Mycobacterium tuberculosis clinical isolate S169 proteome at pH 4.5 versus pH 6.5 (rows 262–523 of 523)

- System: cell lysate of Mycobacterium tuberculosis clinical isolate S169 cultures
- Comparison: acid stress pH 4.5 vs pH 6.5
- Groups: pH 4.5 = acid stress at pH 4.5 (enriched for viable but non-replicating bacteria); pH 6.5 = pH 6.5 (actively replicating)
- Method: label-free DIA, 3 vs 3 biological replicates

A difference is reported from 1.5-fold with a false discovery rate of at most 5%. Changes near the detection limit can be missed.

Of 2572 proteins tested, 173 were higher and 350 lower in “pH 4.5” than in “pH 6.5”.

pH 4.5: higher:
lppK (Putative lipoprotein LppK) [P9WK75]: 1.6-fold, 3/3 agree; fadD3 (3-[(3aS,4S,7aS)-7a-methyl-1,5-dioxo-octahydro-1H-inden-4-yl]propanoyl:CoA ligase) [P96843]: 1.6-fold, 3/3 agree; dhmA1 (Haloalkane dehalogenase 1) [P9WMS3]: 1.6-fold, 3/3 agree; fabG3 (3-alpha-(or 20-beta)-hydroxysteroid dehydrogenase) [P9WGT1]: 1.6-fold, 3/3 agree; Rv1725c (HTH hxlR-type domain-containing protein) [P71983]: 1.6-fold, 3/3 agree; fadD35 (Long-chain-fatty-acid--CoA ligase FadD13) [I6Y0X0]: 1.6-fold, 3/3 agree; mtcA1 (Beta-carbonic anhydrase 1) [P9WPJ7]: 1.6-fold, 3/3 agree; Rv1885c (Secreted chorismate mutase) [P9WIB9]: 1.6-fold, 3/3 agree; Rv2386A (Uncharacterized protein Rv2386A/RVBD_2386A) [I6YD99]: 1.6-fold, 3/3 agree; Rv1748 (Uncharacterized protein) [P72005]: 1.6-fold, 3/3 agree; sthA (Probable soluble pyridine nucleotide transhydrogenase) [P9WHH5]: 1.6-fold, 3/3 agree; Rv2619c (Conserved protein) [O06194]: 1.6-fold, 3/3 agree; Rv3399 (Putative S-adenosyl-L-methionine-dependent methyltransferase Rv3399) [P9WFH1]: 1.6-fold, 3/3 agree; esxB (ESAT-6-like protein EsxB) [P9WNK5]: 1.6-fold, 3/3 agree; Rv2513 (Uncharacterized protein) [O06175]: 1.6-fold, 3/3 agree; fadD24 (Probable fatty-acid-AMP ligase FadD24 (Fatty-acid-AMP synthetase) (Fatty-acid-AMP synthase)) [O53903]: 1.6-fold, 3/3 agree; Rv0433 (Putative glutamate--cysteine ligase 2) [P9WPK9]: 1.6-fold, 3/3 agree.
Rv3284 (Uncharacterized SufE-like protein Rv3284) [P9WGC3]: 1.6-fold, 3/3 agree; Rv0992c (5-formyltetrahydrofolate cyclo-ligase) [O05575]: 1.6-fold, 3/3 agree; prcA (Proteasome subunit alpha) [P9WHU1]: 1.6-fold, 3/3 agree; TB16.3 (Conserved protein TB16.3) [O53519]: 1.5-fold, 3/3 agree; rmlC (dTDP-4-dehydrorhamnose 3,5-epimerase) [P9WH11]: 1.5-fold, 3/3 agree; fadE15 (Broad-specificity linear acyl-CoA dehydrogenase FadE5) [O53158]: 1.5-fold, 3/3 agree; car (Carboxylic acid reductase) [Q50631]: 1.5-fold, 3/3 agree; Rv3463 (Conserved protein) [I6X7D4]: 1.5-fold, 3/3 agree; ipdE1 (Acyl-CoA dehydrogenase IpdE1) [I6Y3V5]: 1.5-fold, 3/3 agree; echA20 ((7aS)-7a-methyl-1,5-dioxo-2,3,5,6,7,7a-hexahydro-1H-indene-carboxyl-CoA hydrolase) [I6Y3U6]: 1.5-fold, 3/3 agree; Rv2616 (Conserved protein) [O06198]: 1.5-fold, 3/3 agree; cpsA (Possible conserved protein CpsA) [O06347]: 1.5-fold, 3/3 agree; Rv0926c (2,4-diaminopentanoate dehydrogenase C-terminal domain-containing protein) [I6WZS8]: 1.5-fold, 3/3 agree; lat (L-lysine-epsilon aminotransferase) [P9WQ77]: 1.5-fold, 3/3 agree; Rv1215c (Conserved protein) [O05316]: 1.5-fold, 3/3 agree; Rv1676 (Uncharacterized protein) [O53923]: 1.5-fold, 3/3 agree; fgd1 (F420-dependent glucose-6-phosphate dehydrogenase) [P9WNE1]: 1.5-fold, 3/3 agree.
pheS (Phenylalanine--tRNA ligase alpha subunit) [P9WFU3]: 1.5-fold, 3/3 agree; Rv1363c (Uncharacterized protein Rv1363c) [P9WLZ9]: 1.5-fold, 3/3 agree; vapC51 (Ribonuclease VapC51) [L0T5V6]: 1.5-fold, 3/3 agree; espB (ESX-1 secretion-associated protein EspB) [P9WJD9]: 1.5-fold, 3/3 agree; glnA2 (Glutamine synthetase) [P9WN37]: 1.5-fold, 3/3 agree; Rv3528c (Methyltransferase) [I6YGE4]: 1.5-fold, 3/3 agree; lpqH (Lipoprotein LpqH) [P9WK61]: 1.5-fold, 3/3 agree; Rv1628c (Conserved protein) [O06145]: 1.5-fold, 3/3 agree; Rv0941c (STAS domain-containing protein) [P71568]: 1.5-fold, 3/3 agree; thiO (glycine oxidase) [P96261]: 1.5-fold, 3/3 agree; Rv1179c (Helicase ATP-binding domain-containing protein) [O50435]: 1.5-fold, 3/3 agree; PPE32 (PPE family protein PPE32) [P9WI05]: 1.5-fold, 3/3 agree.

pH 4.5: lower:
Rv1775 (DAPG hydrolase PhiG domain-containing protein) [O33178]: 2.4-fold, 3/3 agree; fadE12 (Acyl-CoA dehydrogenase FadE12) [P9WQG3]: 2.4-fold, 3/3 agree; fadE3 (Probable acyl-CoA dehydrogenase FadE3) [P96397]: 2.3-fold, 2/2 agree; Rv1303 (Uncharacterized protein Rv1303) [P9WM31]: 2.3-fold, 3/3 agree; bioB (Biotin synthase) [P9WPQ7]: 2.3-fold, 3/3 agree; fadE20 (Probable acyl-CoA dehydrogenase FadE20) [O33229]: 2.3-fold, 3/3 agree; pra (Proline-rich antigen homolog) [P9WIM7]: 2.3-fold, 3/3 agree; purA (Adenylosuccinate synthetase) [P9WHN3]: 2.3-fold, 3/3 agree; dacB1 (D-alanyl-D-alanine carboxypeptidase DacB1) [O53380]: 2.3-fold, 3/3 agree; Rv2203 (Uncharacterized protein Rv2203) [P9WLI7]: 2.3-fold, 3/3 agree.
lpqF (Probable conserved lipoprotein LpqF) [O06155]: 2.3-fold, 3/3 agree; nrdF2 (Ribonucleoside-diphosphate reductase subunit beta nrdF2) [P9WH71]: 2.3-fold, 3/3 agree; egtC (Gamma-glutamyl-hercynylcysteine sulfoxide hydrolase) [O69670]: 2.3-fold, 3/3 agree; rpmJ (Large ribosomal subunit protein bL36) [P9WH89]: 2.3-fold, 3/3 agree; Rv2581c (Uncharacterized protein Rv2581c) [P9WMW3]: 2.3-fold, 3/3 agree; Rv2342 (Uncharacterized protein) [P95238]: 2.3-fold, 3/3 agree; ctpB (Cation-transporting P-type ATPase B) [P9WPT9]: 2.3-fold, 3/3 agree; rmlD (dTDP-4-dehydrorhamnose reductase) [P9WH09]: 2.3-fold, 3/3 agree; Rv3480c (Putative diacyglycerol O-acyltransferase Rv3480c) [P9WKA7]: 2.3-fold, 3/3 agree; cydD (Probable 'component linked with the assembly of cytochrome' transport transmembrane ATP-binding protein ABC transporter CydD) [O06138]: 2.3-fold, 3/3 agree.
Rv2257c (Conserved protein) [O53531]: 2.2-fold, 3/3 agree; Rv1277 (Nuclease SbcCD subunit D) [Q50699]: 2.2-fold, 3/3 agree; fadD34 (Probable fatty-acid-CoA ligase FadD34 (Fatty-acid-CoA synthetase) (Fatty-acid-CoA synthase)) [L7N699]: 2.2-fold, 3/3 agree; Rv0680c (Probable conserved transmembrane protein) [I6Y4F1]: 2.2-fold, 3/3 agree; pks6 (Probable membrane bound polyketide synthase Pks6) [O86335]: 2.2-fold, 3/3 agree; kmtR (HTH-type transcriptional regulator KmtR) [O53838]: 2.2-fold, 3/3 agree; moeB2 (Probable adenylyltransferase/sulfurtransferase MoeZ) [L7N674]: 2.2-fold, 3/3 agree; hemA (Glutamyl-tRNA reductase) [P9WMP7]: 2.2-fold, 3/3 agree; Rv2621c (Possible transcriptional regulatory protein) [I6Y187]: 2.2-fold, 3/3 agree; arsC (Probable arsenic-transport integral membrane protein ArsC) [I6X4W4]: 2.2-fold, 3/3 agree.
Rv0455c (Conserved protein) [O53740]: 2.2-fold, 3/3 agree; Rv0312 (Conserved hypothetical proline and threonine rich protein) [O07239]: 2.2-fold, 3/3 agree; Rv0528 (Probable conserved transmembrane protein) [O06394]: 2.2-fold, 3/3 agree; papA3 (Acyltransferase PapA3) [P9WIK5]: 2.2-fold, 3/3 agree; Rv0238 (Possible transcriptional regulatory protein (Probably TetR-family)) [O53661]: 2.1-fold, 3/3 agree; rpmB3 (Large ribosomal subunit protein bL28C) [P0DV54]: 2.1-fold, 3/3 agree; Rv1520 (Uncharacterized protein Rv1520) [P9WLV5]: 2.1-fold, 3/3 agree; clpS (ATP-dependent Clp protease adapter protein ClpS) [P9WPC1]: 2.1-fold, 3/3 agree; bisC (Probable biotin sulfoxide reductase BisC (BDS reductase) (BSO reductase)) [O06817]: 2.1-fold, 3/3 agree; cut6 (Carboxylesterase/lipase Culp6) [O53581]: 2.1-fold, 3/3 agree.
clpX (ATP-dependent Clp protease ATP-binding subunit ClpX) [P9WPB9]: 2.1-fold, 3/3 agree; Rv0081 (Uncharacterized HTH-type transcriptional regulator Rv0081) [P9WMI7]: 2.1-fold, 3/3 agree; bsaP (Biotin synthase auxiliary protein) [P9WLT7]: 2.1-fold, 3/3 agree; Rv1371 (Probable conserved membrane protein) [P71799]: 2.1-fold, 3/3 agree; echA12 (Probable enoyl-CoA hydratase EchA12) [P9WNN7]: 2.1-fold, 3/3 agree; desA3 (NADPH-dependent stearoyl-CoA 9-desaturase) [P9WNZ3]: 2.1-fold, 3/3 agree; lucA (Lipid uptake coordinator A) [O69690]: 2-fold, 3/3 agree; pks5 (Mycocerosic acid synthase-like polyketide synthase) [O53901]: 2-fold, 3/3 agree; iscS (IscS-like cysteine desulfurase) [P9WQ71]: 2-fold, 3/3 agree; mmpL2 (Probable transport protein MmpL2) [P9WJV7]: 2-fold, 3/3 agree.
rplY (Large ribosomal subunit protein bL25) [P9WHB5]: 2-fold, 3/3 agree; Rv3230c (NADPH oxidoreductase) [P9WNE9]: 2-fold, 3/3 agree; mymA (Putative FAD-containing monooxygenase MymA) [P9WNF7]: 2-fold, 3/3 agree; Rv1501 (Uncharacterized protein Rv1501) [P9WI91]: 2-fold, 3/3 agree; fbpA (Diacylglycerol acyltransferase/mycolyltransferase Ag85A) [P9WQP3]: 2-fold, 3/3 agree; Rv0923c (Phage-related replication protein) [I6XWK6]: 2-fold, 3/3 agree; lipP (Probable esterase/lipase LipP) [O53190]: 2-fold, 3/3 agree; mycP5 (Mycosin-5) [O53945]: 2-fold, 3/3 agree; Rv0870c (Possible conserved integral membrane protein) [I6Y8Z3]: 2-fold, 3/3 agree; Rv1523 (Probable methyltransferase) [Q50584]: 1.9-fold, 3/3 agree.
lppZ (Probable conserved lipoprotein LppZ) [I6Y293]: 1.9-fold, 3/3 agree; lipB (Octanoyltransferase) [P9WK83]: 1.9-fold, 3/3 agree; rbfA (Ribosome-binding factor A) [P9WHJ7]: 1.9-fold, 3/3 agree; ethR (HTH-type transcriptional regulator EthR) [P9WMC1]: 1.9-fold, 3/3 agree; senX3 (Sensor-like histidine kinase SenX3) [P9WGK5]: 1.9-fold, 3/3 agree; cobG (Precorrin-3B synthase CobG) [Q10675]: 1.9-fold, 3/3 agree; Rv0207c (NYN domain-containing protein) [P96389]: 1.9-fold, 3/3 agree; cwlM (N-acetylmuramoyl-L-alanine amidase CwlM) [L7N653]: 1.9-fold, 3/3 agree; phoP (Possible two component system response transcriptional positive regulator PhoP) [P71814]: 1.9-fold, 3/3 agree; Rv0038 (UPF0301 protein Rv0038) [P9WFK5]: 1.9-fold, 3/3 agree.
Rv0988 (Possible conserved exported protein) [O86370]: 1.9-fold, 3/3 agree; Rv1204c (AAA+ ATPase domain-containing protein) [O05305]: 1.9-fold, 3/3 agree; Rv0955 (Uncharacterized protein Rv0955) [P9WKN3]: 1.9-fold, 3/3 agree; Rv0790c (Transglutaminase-like domain-containing protein) [I6XWA9]: 1.9-fold, 3/3 agree; nuoA (NADH-quinone oxidoreductase subunit A) [P9WIW7]: 1.9-fold, 3/3 agree; Rv2113 (Probable integral membrane protein) [O33248]: 1.9-fold, 3/3 agree; mmaA3 (Methoxy mycolic acid synthase MmaA3) [P0CH91]: 1.9-fold, 3/3 agree; aftD (Alpha-(1->3)-arabinofuranosyltransferase) [P96419]: 1.9-fold, 3/3 agree; lpqU (Probable conserved lipoprotein LpqU) [P96378]: 1.9-fold, 3/3 agree; glmM (Phosphoglucosamine mutase) [P9WN41]: 1.9-fold, 3/3 agree.
secE (Protein translocase subunit SecE) [P9WGN7]: 1.9-fold, 3/3 agree; Rv2182c (1-acylglycerol-3-phosphate O-acyltransferase) [O53516]: 1.9-fold, 3/3 agree; Rv2061c (Conserved protein) [O86340]: 1.9-fold, 3/3 agree; miaB (tRNA-2-methylthio-N(6)-dimethylallyladenosine synthase) [P9WK05]: 1.9-fold, 3/3 agree; Rv1700 (ADP-ribose pyrophosphatase) [I6X235]: 1.9-fold, 3/3 agree; Rv3675 (Possible membrane protein) [I6YCQ7]: 1.9-fold, 3/3 agree; Rv3092c (Probable conserved integral membrane protein) [I6Y2I9]: 1.9-fold, 3/3 agree; rip1 (Zinc metalloprotease Rip1) [P9WHS3]: 1.9-fold, 3/3 agree; xerD (Tyrosine recombinase XerD) [P9WF33]: 1.8-fold, 3/3 agree; purH (Bifunctional purine biosynthesis protein PurH) [P9WHM7]: 1.8-fold, 3/3 agree.
mpa (Proteasome-associated ATPase) [P9WQN5]: 1.8-fold, 3/3 agree; panB (3-methyl-2-oxobutanoate hydroxymethyltransferase) [P9WIL7]: 1.8-fold, 3/3 agree; clpP2 (ATP-dependent Clp protease proteolytic subunit 2) [P9WPC3]: 1.8-fold, 3/3 agree; mbtK (Lysine N-acyltransferase MbtK) [P9WK15]: 1.8-fold, 3/3 agree; nei1 (Endonuclease 8 1) [P9WNB9]: 1.8-fold, 3/3 agree; Rv0987 (Uncharacterized ABC transporter permease protein Rv0987) [O53900]: 1.8-fold, 3/3 agree; fadD10 (Medium/long-chain-fatty-acid--[acyl-carrier-protein] ligase FadD10) [P9WQ55]: 1.8-fold, 2/2 agree; Rv1888c (Possible transmembrane protein) [O07744]: 1.8-fold, 3/3 agree; yrbE4B (Conserved integral membrane protein YrbE4B. Possible ABC transporter) [I6Y3P5]: 1.8-fold, 3/3 agree; rplP (Large ribosomal subunit protein uL16) [P9WHD5]: 1.8-fold, 3/3 agree.
Rv0760c (Conserved protein) [I6WZD7]: 1.8-fold, 3/3 agree; Rv1473 (Probable macrolide-transport ATP-binding protein ABC transporter) [O53164]: 1.8-fold, 3/3 agree; egtA (Glutamate--cysteine ligase EgtA) [P9WPK7]: 1.8-fold, 3/3 agree; lprN (Lipoprotein LprN) [I6Y3P1]: 1.8-fold, 3/3 agree; Rv0043c (Uncharacterized HTH-type transcriptional regulator Rv0043c) [P9WMG9]: 1.8-fold, 3/3 agree; ald (Alanine dehydrogenase) [P9WQB1]: 1.8-fold, 3/3 agree; ispH2 (4-hydroxy-3-methylbut-2-enyl diphosphate reductase 2) [P9WKG1]: 1.8-fold, 3/3 agree; mraY (Phospho-N-acetylmuramoyl-pentapeptide-transferase) [P9WMW7]: 1.8-fold, 3/3 agree; Rv2256c (DUF3145 domain-containing protein) [O53530]: 1.8-fold, 3/3 agree; plcA (Phospholipase C A) [P9WIB5]: 1.8-fold, 3/3 agree.
Rv2114 (Conserved protein) [O33249]: 1.8-fold, 3/3 agree; argR (Arginine repressor) [P9WPY9]: 1.8-fold, 3/3 agree; lpqW (Probable monoacyl phosphatidylinositol tetramannoside-binding protein LpqW) [P9WGU7]: 1.8-fold, 3/3 agree; ruvA (Holliday junction branch migration complex subunit RuvA) [P9WGW3]: 1.7-fold, 3/3 agree; Rv0364 (Uncharacterized membrane protein Rv0364) [P9WP09]: 1.7-fold, 3/3 agree; rpsS (Small ribosomal subunit protein uS19) [P9WH45]: 1.7-fold, 3/3 agree; korB (2-oxoglutarate oxidoreductase subunit KorB) [O53181]: 1.7-fold, 3/3 agree; lpqO (Probable conserved lipoprotein LpqO) [I6X9E2]: 1.7-fold, 3/3 agree; vapB31 (Antitoxin VapB31) [O53811]: 1.7-fold, 3/3 agree; nadC (Nicotinate-nucleotide pyrophosphorylase [carboxylating]) [P9WJJ7]: 1.7-fold, 3/3 agree.
mutT2 (Putative 8-oxo-dGTP diphosphatase 2) [P9WIY1]: 1.7-fold, 3/3 agree; Rv2508c (Probable conserved integral membrane leucine and alanine rich protein) [O06171]: 1.7-fold, 3/3 agree; acpS (Holo-[acyl-carrier-protein] synthase) [P9WQD3]: 1.7-fold, 3/3 agree; Rv2074 (F420H(2)-dependent biliverdin reductase) [P9WLL7]: 1.7-fold, 3/3 agree; murC (UDP-N-acetylmuramate--L-alanine ligase) [P9WJL7]: 1.7-fold, 3/3 agree; grcC2 (Dimethylallyltranstransferase) [O05572]: 1.7-fold, 3/3 agree; rplQ (Large ribosomal subunit protein bL17) [P9WHD3]: 1.7-fold, 3/3 agree; rpsM (Small ribosomal subunit protein uS13) [P9WH61]: 1.7-fold, 3/3 agree; Rv3362c (Probable ATP/GTP-binding protein) [O50391]: 1.7-fold, 3/3 agree; mazE5 (Antitoxin MazE5) [P9WJ89]: 1.7-fold, 3/3 agree.
mycP3 (Mycosin-3) [O53695]: 1.7-fold, 3/3 agree; mce1A (Mce-family protein Mce1A) [Q79FZ9]: 1.7-fold, 3/3 agree; lipE (Probable lipase LipE) [P72041]: 1.7-fold, 3/3 agree; aftB (Terminal beta-(1->2)-arabinofuranosyltransferase) [O53582]: 1.7-fold, 3/3 agree; rph (Ribonuclease PH) [P9WGZ7]: 1.7-fold, 3/3 agree; Rv2989 (Probable transcriptional regulatory protein) [O53238]: 1.7-fold, 3/3 agree; nrdE (Ribonucleoside-diphosphate reductase subunit alpha) [P9WH75]: 1.7-fold, 3/3 agree; lipF (Carboxylesterase/phospholipase LipF) [O06350]: 1.7-fold, 3/3 agree; atpC (ATP synthase epsilon chain) [P9WPV1]: 1.7-fold, 3/3 agree; Rv1167c (Probable transcriptional regulatory protein) [O50423]: 1.7-fold, 3/3 agree.
ftsQ (Cell division protein FtsQ) [P9WNA1]: 1.7-fold, 3/3 agree; eccB2 (ESX-2 secretion system ATPase EccB2) [P9WNR5]: 1.7-fold, 3/3 agree; aspC (Alanine aminotransferase) [P9WQ91]: 1.7-fold, 3/3 agree; mce1B (Mce-family protein Mce1B) [O07414]: 1.7-fold, 3/3 agree; cspA (Probable cold shock protein A) [P9WP75]: 1.7-fold, 3/3 agree; vapB17 (Putative antitoxin VapB17) [P9WJ49]: 1.7-fold, 3/3 agree; yrbE1A (Conserved integral membrane protein YrbE1A) [O07412]: 1.7-fold, 3/3 agree; ptkA (Tyrosine-protein kinase PtkA) [P9WPI9]: 1.7-fold, 3/3 agree; mbtM (Medium/long-chain-fatty-acid--[acyl-carrier-protein] ligase MbtM) [P9WQ41]: 1.7-fold, 3/3 agree; Rv3161c (Possible dioxygenase) [O53311]: 1.7-fold, 3/3 agree.
grpE (Protein GrpE) [P9WMT5]: 1.7-fold, 3/3 agree; eccD1 (ESX-1 secretion system protein EccD1) [P9WNQ7]: 1.6-fold, 3/3 agree; Rv2672 (Possible secreted protease) [P71969]: 1.6-fold, 3/3 agree; Rv0669c (Neutral ceramidase) [O06769]: 1.6-fold, 3/3 agree; Rv2368c (PhoH-like protein) [P9WIA3]: 1.6-fold, 3/3 agree; leuD (3-isopropylmalate dehydratase small subunit) [P9WK95]: 1.6-fold, 3/3 agree; oxcA (Probable oxalyl-CoA decarboxylase OxcA) [O53639]: 1.6-fold, 3/3 agree; mce1D (Mce-family protein Mce1D) [O07416]: 1.6-fold, 3/3 agree; Rv1847 (Putative esterase Rv1847) [P9WIM3]: 1.6-fold, 3/3 agree; mce1C (Mce-family protein Mce1C) [O07415]: 1.6-fold, 3/3 agree.
Rv1864c (Conserved protein) [P95151]: 1.6-fold, 3/3 agree; Rv3835 (Uncharacterized membrane protein Rv3835) [P9WKW5]: 1.6-fold, 3/3 agree; Rv3335c (Probable conserved integral membrane protein) [O53385]: 1.6-fold, 3/3 agree; Rv0332 (Conserved protein) [O07256]: 1.6-fold, 3/3 agree; pimF (Putative glycosyltransferases) [P9WMX5]: 1.6-fold, 3/3 agree; echA18 (Probable enoyl-CoA hydratase EchA18 (Enoyl hydrase) (Unsaturated acyl-CoA hydratase) (Crotonase)) [O50402]: 1.6-fold, 3/3 agree; Rv0258c (Tetracyclin repressor-like C-terminal domain-containing protein) [P95215]: 1.6-fold, 3/3 agree; mtb12 (Low molecular weight antigen MTB12) [P9WIN7]: 1.6-fold, 3/3 agree; Rv3030 (Probable S-adenosylmethionine-dependent methyltransferase Rv3030) [P9WJZ1]: 1.6-fold, 3/3 agree; Rv1766 (Conserved protein) [O06799]: 1.6-fold, 3/3 agree.
Rv0386 (Probable transcriptional regulatory protein (Probably LuxR/UhpA-family)) [O53720]: 1.6-fold, 3/3 agree; sigA (RNA polymerase sigma factor SigA) [P9WGI1]: 1.6-fold, 3/3 agree; rpmF (Large ribosomal subunit protein bL32) [P9WH99]: 1.6-fold, 3/3 agree; Rv3050c (Probable transcriptional regulatory protein (Probably AsnC-family)) [I6XG13]: 1.6-fold, 3/3 agree; Rv2962c (PGL/p-HBAD biosynthesis rhamnosyltransferase) [P9WN09]: 1.6-fold, 3/3 agree; Rv1610 (Possible conserved membrane protein) [O06128]: 1.6-fold, 3/3 agree; aac (Aminoglycoside 2'-N-acetyltransferase) [P9WQG9]: 1.6-fold, 3/3 agree; Rv2859c (Putative glutamine amidotransferase Rv2859c) [O33341]: 1.6-fold, 3/3 agree; murA (UDP-N-acetylglucosamine 1-carboxyvinyltransferase) [P9WJM1]: 1.6-fold, 3/3 agree; Rv1096 (Possible glycosyl hydrolase) [O53444]: 1.6-fold, 3/3 agree.
dnaE1 (DNA polymerase III subunit alpha) [P9WNT7]: 1.6-fold, 3/3 agree; Rv1830 (Uncharacterized HTH-type transcriptional regulator Rv1830) [P9WME5]: 1.6-fold, 3/3 agree; mscL (Large-conductance mechanosensitive channel) [P9WJN5]: 1.6-fold, 3/3 agree; Rv0508 (Uncharacterized protein Rv0508) [P9WKS9]: 1.6-fold, 3/3 agree; lipA (Lipoyl synthase) [P9WK91]: 1.6-fold, 3/3 agree; Rv0517 (Possible membrane acyltransferase) [O33362]: 1.6-fold, 3/3 agree; fluC1 (Fluoride-specific ion channel FluC 1) [P9WP63]: 1.6-fold, 3/3 agree; mce1F (Mce-family protein Mce1F) [L0T2W6]: 1.6-fold, 3/3 agree; lipO (Probable esterase LipO) [O06832]: 1.6-fold, 3/3 agree; Rv0063 (Possible oxidoreductase) [O53608]: 1.6-fold, 3/3 agree.
prs (Ribose-phosphate pyrophosphokinase) [P9WKE3]: 1.6-fold, 3/3 agree; Rv2716 (Uncharacterized protein Rv2716) [P9WL43]: 1.5-fold, 3/3 agree; vapC46 (Ribonuclease VapC46) [O50411]: 1.5-fold, 3/3 agree; Rv0421c (KANL3/Tex30 alpha/beta hydrolase-like domain-containing protein) [P96267]: 1.5-fold, 3/3 agree; accE5 (Biotin-dependent acetyl-/propionyl-coenzyme A carboxylase epsilon subunit) [P96886]: 1.5-fold, 3/3 agree; rpmI (Large ribosomal subunit protein bL35) [P9WH91]: 1.5-fold, 3/3 agree; mpt70 (Immunogenic protein MPT70) [P9WNF5]: 1.5-fold, 3/3 agree; Rv3729 (Possible transferase) [O69696]: 1.5-fold, 3/3 agree; Rv0767c (Uncharacterized HTH-type transcriptional regulator Rv0767c) [P9WMD7]: 1.5-fold, 3/3 agree; Rv0108c (Uncharacterized protein) [O53630]: 1.5-fold, 3/3 agree.
egtD (Histidine N-alpha-methyltransferase) [P9WN47]: 1.5-fold, 3/3 agree; ctpA (Copper-exporting P-type ATPase) [P9WPU1]: 1.5-fold, 3/3 agree; celA1 (Glucanase) [Q79G13]: 1.5-fold, 3/3 agree; parB (Probable chromosome-partitioning protein ParB) [P9WIJ9]: 1.5-fold, 3/3 agree; fecB (Probable FEIII-dicitrate-binding periplasmic lipoprotein FecB) [O53291]: 1.5-fold, 3/3 agree; Rv1586c (Probable PhiRv1 integrase) [O06604]: 1.5-fold, 3/3 agree; Rv2828c (DUF1802 family protein) [I6X5G8]: 1.5-fold, 3/3 agree; nuoM (NADH-quinone oxidoreductase subunit M) [P9WIW5]: 1.5-fold, 3/3 agree; mce4B (Mce-family protein Mce4B) [I6X7G8]: 1.5-fold, 3/3 agree; PPE52 (PPE family protein PPE52) [I6X6H8]: 1.5-fold, 3/3 agree.
mpt51 (MPT51/MPB51 antigen) [P9WQN7]: 1.5-fold, 3/3 agree; Rv0634A (Uncharacterized protein Rv0634A) [P9WKS5]: 1.5-fold, 3/3 agree; Rv0037c (Uncharacterized MFS-type transporter Rv0037c) [P9WJY1]: 1.5-fold, 3/3 agree; kasA (3-oxoacyl-[acyl-carrier-protein] synthase 1) [P9WQD9]: 1.5-fold, 3/3 agree; lpqZ (Probable lipoprotein LpqZ) [O50459]: 1.5-fold, 3/3 agree; Rv2559c (Uncharacterized AAA domain-containing protein Rv2559c) [P9WQN1]: 1.5-fold, 3/3 agree.